## Rattus norvegicus Ubiquitin carboxyl-terminal hydrolase 16 (Usp16) [Q2KJ09]

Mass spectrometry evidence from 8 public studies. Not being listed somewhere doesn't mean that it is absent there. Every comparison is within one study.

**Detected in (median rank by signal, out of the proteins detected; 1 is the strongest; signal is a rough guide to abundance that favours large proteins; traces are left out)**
testis	#1800 of 2900 (1 study)
liver	#2900 of 5300 (2 studies, 2100 to 3700)
NR8383 cells	#3400 of 6000 (1 study)
submandibular gland	#3000 of 4700 (1 study)
primitive heart tube	#4000 of 7100 (1 study)
INS-1E cells	#5000 of 10000 (1 study)
heart primordium	#4300 of 7200 (1 study)
kidney	#5100 of 7600 (2 studies, 4800 to 5400)

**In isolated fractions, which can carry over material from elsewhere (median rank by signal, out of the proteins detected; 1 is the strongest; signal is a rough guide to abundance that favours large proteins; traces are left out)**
INS-1E cells, nucleus	#2400 of 9300 (1 study)

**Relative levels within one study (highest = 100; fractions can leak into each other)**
fractions of INS-1E cells: nucleus 100, membranes 38, cytoplasm 27, whole 25

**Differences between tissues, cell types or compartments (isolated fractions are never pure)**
Rattus norvegicus INS-1E cells; nucleus vs total lysate: 3.6-fold higher (n=3)